# FSIP2 (Fibrous sheath-interacting protein 2) in Homo sapiens [Q5CZC0]

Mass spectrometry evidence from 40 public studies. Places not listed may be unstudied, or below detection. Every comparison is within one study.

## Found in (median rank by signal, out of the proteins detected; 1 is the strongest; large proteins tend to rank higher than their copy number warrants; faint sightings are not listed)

• sperm [rank 350 of 3300 (8 studies, middle half 250 to 530)]
• colon submucosa/wall [rank 510 of 3000 (1 study)]
• adrenal gland [rank 1300 of 6300 (1 study)]
• pancreatic cancer cells [rank 1300 of 6300 (1 study)]
• BeWo b30 cells [rank 1100 of 4000 (1 study)]
• thyroid [rank 760 of 1900 (1 study)]
• OE19 cells [rank 1500 of 3200 (1 study)]
• IMR-32 cells [rank 1500 of 3200 (1 study)]
• T-ALL cells [rank 1300 of 2100 (1 study)]
• CD8+ T cells [rank 1400 of 2600 (1 study)]
• testis [rank 2500 of 5700 (1 study)]
• coronary artery smooth muscle cells [rank 2200 of 3800 (1 study)]
• left atrium [rank 2800 of 5300 (1 study)]
• esophagus [rank 2200 of 3400 (1 study)]
• mesenchymal stem cells [rank 3300 of 6800 (1 study)]
• aortic endothelial cells [rank 2500 of 3700 (1 study)]
• right atrium [rank 3000 of 5300 (1 study)]
• left ventricle [rank 3000 of 5000 (1 study)]
• MOLT-4 cells [rank 3400 of 6100 (1 study)]
• SH-SY5Y cells [rank 3600 of 6500 (3 studies, 820 to 4400)]
• SEM cells [rank 4300 of 8100 (1 study)]
• A549 cells (Homo sapiens with Simian adenovirus Y25 with Severe acute respiratory syndrome coronavirus 2) [rank 4100 of 6400 (1 study)]
• iPSC-derived retinal pigment epithelium [rank 4800 of 7600 (1 study)]
• HT-1080 cells [rank 5300 of 8900 (1 study)]
• iPSC-derived astrocytes (Homo sapiens with JC polyomavirus) [rank 5200 of 7600 (1 study)]
• colon organoids [rank 5200 of 7500 (1 study)]

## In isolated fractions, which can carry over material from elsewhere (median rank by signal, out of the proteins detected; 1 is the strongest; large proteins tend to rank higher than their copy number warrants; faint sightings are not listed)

• THP-1 cells, culture medium [rank 170 of 2000 (1 study)]

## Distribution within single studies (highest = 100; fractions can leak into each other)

• fractions of blood plasma: whole 100

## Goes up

• passage 0 vs day 17 of differentiation — human induced pluripotent stem cells differentiated into keratinocytes in culture — 1.9-fold (n=5)
• KANSL2 overexpression vs empty-vector control — human NCI-H929 multiple myeloma cells — 1.3-fold (n=4)
• 48 h after enzymatic dissociation vs undissociated monolayer — human induced pluripotent stem cell-derived retinal pigment epithelium monolayers — 1.8-fold (n=3)

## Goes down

• 500 nM brequinar (7 days) vs DMSO — human PaTu-8902 pancreatic cancer cells — 1.4-fold (n=3)
• 5 uM brequinar (7 days) vs DMSO — human PaTu-8902 pancreatic cancer cells — 1.4-fold (n=3)
• 12 h after enzymatic dissociation vs undissociated monolayer — human induced pluripotent stem cell-derived retinal pigment epithelium monolayers — 1.8-fold (n=3)

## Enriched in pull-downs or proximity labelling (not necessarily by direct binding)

• APEX2-ULK1 vs APEX2 alone, both with non-targeting siRNA — APEX2 proximity-labelling streptavidin pull-downs from human HEK293 Flp-In T-REx cells — 3.4-fold (n=3)